At2g12550 – ubiquitin-associated (UBA)/TS-N domain-containing protein in Arabidopsis thaliana [AT2G12550]

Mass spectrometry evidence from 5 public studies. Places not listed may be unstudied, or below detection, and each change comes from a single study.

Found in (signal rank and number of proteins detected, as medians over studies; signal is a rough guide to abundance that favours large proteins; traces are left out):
  root | no. 3900 of 7600 (3 studies, 3600 to 5100)

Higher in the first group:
  phosphate vs phosphate-starved, in Arabidopsis thaliana suspension cell cultures: 1.7x (n=4)
  phosphite vs phosphate-starved, in Arabidopsis thaliana suspension cell cultures: 1.6x (n=4)
  nitrogen starvation vs control with nitrogen, in atg5 knockout, in Arabidopsis thaliana plants: 2.9x (n=4)

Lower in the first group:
  carbon starvation vs control with carbon, in atg8 nine-gene mutant, in Arabidopsis thaliana plants: 1.9x (n=4)